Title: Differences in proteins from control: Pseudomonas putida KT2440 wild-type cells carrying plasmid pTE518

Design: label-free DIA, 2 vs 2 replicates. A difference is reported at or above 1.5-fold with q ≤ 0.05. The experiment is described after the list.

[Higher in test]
PP_0129 GGDEF domain protein [Q88RK0]  44x, 2/2 agree
PP_2216 Acyl-CoA dehydrogenase family protein [Q88KS3]  14x, 2/2 agree
PP_3122 CoA-transferase, subunit A, putative [Q88I79]  13x, 2/2 agree
PP_2357 Type 1 pili protein CsuB, putative [Q88KD3]  8.3x, 2/2 agree
PP_4065 3-methylcrotonyl-CoA carboxylase, beta subunit, putative [Q88FM4]  7.2x, 2/2 agree
ibpA Heat-shock protein IbpA [Q88LF1]  5.3x, 2/2 agree
PP_4067 Acetyl-CoA carboxylase, biotin carboxylase, putative [Q88FM2]  5x, 2/2 agree
flhF Flagellar biosynthetic protein FlhF [Q88EV9]  4.7x, 2/2 agree
gatC Aspartyl/glutamyl-tRNA(Asn/Gln) amidotransferase subunit C [Q88PB8]  4.3x, 2/2 agree
ivd Isovaleryl-CoA dehydrogenase [Q88FM5]  4.2x, 2/2 agree
PP_3126 Polysaccharide export protein, putative [Q88I75]  4.1x, 2/2 agree
hutU Urocanate hydratase [Q88CZ6]  3.9x, 2/2 agree
PP_0574 DNA-binding response regulator, LuxR family [Q88QC0]  3.9x, 2/2 agree
PP_4362 HPt domain-containing protein [Q88EU1]  3.9x, 2/2 agree
PP_4066 Enoyl-CoA hydratase, putative [Q88FM3]  3.6x, 2/2 agree
PP_3441 Uncharacterized protein [Q88HB9]  3.4x, 2/2 agree
PP_3123 CoA-transferase, subunit B, putative [Q88I78]  3.2x, 2/2 agree
PP_4707 OsmY-related protein [Q88DW1]  3.2x, 2/2 agree
csuC Type 1 pili usher pathway chaperone CsuC [Q88KC9]  3x, 2/2 agree
PP_4636 Beta-ketothiolase [Q88E32]  2.9x, 2/2 agree
PP_2381 Conserved domain protein [Q88KA9]  2.9x, 2/2 agree
PP_3127 Exopolysaccharide transport protein, putative [Q88I74]  2.9x, 2/2 agree
fadB2x 3-hydroxyacyl-CoA dehydrogenase FadB2x [Q88KS5]  2.8x, 2/2 agree
PP_0103 Cytochrome c oxidase subunit 2 [Q88RM6]  2.6x, 2/2 agree
PP_0712 ADP/GDP-polyphosphate phosphotransferase [Q88PY6]  2.5x, 2/2 agree
PP_4554 Activator of Hsp90 ATPase homologue 1/2-like C-terminal domain-containing protein [Q88EB2]  2.5x, 2/2 agree
fadDx Acyl-CoA ligase [Q88KS6]  2.4x, 2/2 agree
fadAx 3-ketoacyl-CoA thiolase [Q88KS4]  2.3x, 2/2 agree
PP_1741 Glycine betaine-binding protein, putative [Q88M34]  2.2x, 2/2 agree
PP_1661 Dehydrogenase subunit, putative [Q88MB3]  2.2x, 2/2 agree
PP_0743 Conserved protein with NAD(P)-binding Rossmann-fold domain [Q88PV5]  2.2x, 2/2 agree
PP_1502 OmpA family protein [Q88MR7]  2.1x, 2/2 agree
PP_1412 Enoyl-CoA hydratase/isomerase family protein [Q88N06]  2.1x, 2/2 agree
ftsZ Cell division protein FtsZ [Q59692]  1.9x, 2/2 agree
mmsB 3-hydroxyisobutyrate dehydrogenase [Q88E02]  1.9x, 2/2 agree
prc Tail-specific protease prc [Q88M55]  1.9x, 2/2 agree
PP_3135 Glycosyl transferase, putative [Q88I66]  1.9x, 2/2 agree
PP_1659 Cytochrome C [Q88MB5]  1.9x, 2/2 agree
bkdB 2-oxoisovalerate dehydrogenase, lipoamide acyltransferase component [Q88EQ0]  1.7x, 2/2 agree
PP_1230 DUF945 domain-containing protein [Q88NH9]  1.7x, 2/2 agree
PP_0855 Ancillary SecYEG translocon subunit [Q88PJ5]  1.7x, 2/2 agree
mmsA-2 Methylmalonate semialdehyde dehydrogenase [Q88E01]  1.6x, 2/2 agree
PP_2007 P-47-related protein [Q88LC8]  1.6x, 2/2 agree
PP_0536 Hemerythrin-like domain-containing protein [Q88QF8]  1.6x, 2/2 agree
mcpQ Methyl-accepting chemotaxis protein McpQ [Q88D09]  1.5x, 2/2 agree
hpf Ribosome hibernation promoting factor [P0A147]  1.5x, 2/2 agree
PP_1486 Polyamine ABC transporter, periplasmic polyamine-binding protein [Q88MT2]  1.5x, 2/2 agree

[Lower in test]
PP_3108 Rhs-related protein [Q88I91]  13x, 2/2 agree
hemA Glutamyl-tRNA reductase [Q88PW6]  6x, 2/2 agree
PP_3186 Transcriptional activator, putative [Q88I16]  3.8x, 2/2 agree
PP_0852 Transcriptional regulator, Cro/CI family [Q88PJ8]  3.5x, 2/2 agree
acoC Acetoin dehydrogenase, dihydrolipoamide acetyltransferase component [Q88QE1]  3.2x, 2/2 agree
gdhA Glutamate dehydrogenase [Q88Q23]  3.1x, 2/2 agree
PP_3248 Dyp-type peroxidase family protein [Q88HV5]  3x, 2/2 agree
hisE Phosphoribosyl-ATP pyrophosphatase [Q88D14]  2.7x, 2/2 agree
PP_4310 Hydantoin racemase, putative [Q88EZ0]  2.5x, 2/2 agree
PP_0245 S1 RNA binding domain protein [Q88R88]  2.5x, 2/2 agree
PP_0640 ATPase AAA-type core domain-containing protein [Q88Q58]  2.2x, 2/2 agree
PP_3784 Conserved domain protein [Q88GE0]  2x, 2/2 agree
cyoB Cytochrome o ubiquinol oxidase, subunit I [Q88PN6]  1.9x, 2/2 agree
PP_1791 Aldolase/synthase, putative [Q88LY5]  1.8x, 2/2 agree
PP_3787 Beta-ketoacyl-[acyl-carrier-protein] synthase III N-terminal domain-containing protein [Q88GD7]  1.8x, 2/2 agree
cyoA Cytochrome o ubiquinol oxidase, subunit II [Q88PN7]  1.8x, 2/2 agree
PP_4012 Isocitrate dehydrogenase, NADP-dependent, monomeric-type [Q88FS1]  1.8x, 2/2 agree
cspD Cold-shock protein CspD [Q88FS3]  1.7x, 2/2 agree
PP_3785 Uncharacterized protein [Q88GD9]  1.7x, 2/2 agree
rpmA Large ribosomal subunit protein bL27 [Q88Q09]  1.6x, 2/2 agree
PP_1786 Glycosyl transferase, putative [Q88LZ0]  1.6x, 2/2 agree
PP_1014 Aldose-ketose isomerase [Q88P39]  1.6x, 2/2 agree
katA Catalase [Q88QK9]  1.6x, 2/2 agree

The two groups: 0.5 g/L isoprenol vs glucose. Isoprenol (3-methyl-3-buten-1-ol) is a branched five-carbon alcohol that Pseudomonas putida KT2440 can oxidise and degrade. Wild-type cells carrying plasmid pTE518 were exposed to 0.5 g/L isoprenol and compared with glucose-grown cells without isoprenol.

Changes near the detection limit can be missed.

Among the largest rises are enzymes of branched-chain acyl-CoA degradation: isovaleryl-CoA dehydrogenase, the 3-methylcrotonyl-CoA carboxylase subunit PP_4065, the biotin carboxylase PP_4067, the enoyl-CoA hydratase PP_4066, and the CoA-transferase PP_3122/PP_3123. This fits isoprenol being channelled into the pathway normally used for leucine breakdown. The small heat-shock protein IbpA also rises, which may reflect mild alcohol stress.